**Mus musculus Cyp2c69 (Cytochrome P450, family 2, subfamily c, polypeptide 69) [E9PXC3]**

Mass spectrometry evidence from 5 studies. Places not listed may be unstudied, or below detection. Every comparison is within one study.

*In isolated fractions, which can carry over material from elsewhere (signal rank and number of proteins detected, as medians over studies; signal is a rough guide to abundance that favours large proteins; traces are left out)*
* liver, nuclear extract — no. 300 of 6500 (1 study)
* liver, nucleus — no. 480 of 2800 (1 study)
* kidney, nuclear extract — no. 1700 of 7200 (1 study)

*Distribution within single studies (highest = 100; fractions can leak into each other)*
* liver 100, brain 10, kidney 8

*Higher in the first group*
* liver of C57BL/6J mice; 4 weeks vs 1 week of age: 5.5× (n=10)

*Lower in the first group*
* livers of adult female mice after 24 h fasting; hepatocyte Tsc1 knockout vs wild type: 1.8× (n=4)
* livers of adult female mice after 24 h fasting; hepatocyte Tsc1 knockout with RagA GTP vs wild type: 4.5× (n=4)

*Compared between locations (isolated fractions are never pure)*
* Mus musculus nuclear extract; kidney vs liver, ZT4: 7.2× lower (n=3)
* Mus musculus nuclear extract; kidney vs liver, ZT7: 36× lower (n=3)
* Mus musculus nuclear extract; kidney vs liver, ZT10: 2000× lower (n=3)
* Mus musculus; liver vs brain: 9.6× higher (n=2)
* Mus musculus nuclear extract; lung vs liver, ZT7: 4.7× lower (n=3)
* Mus musculus nuclear extract; lung vs liver, ZT10: quantified only in Liver ZT10 (n=3)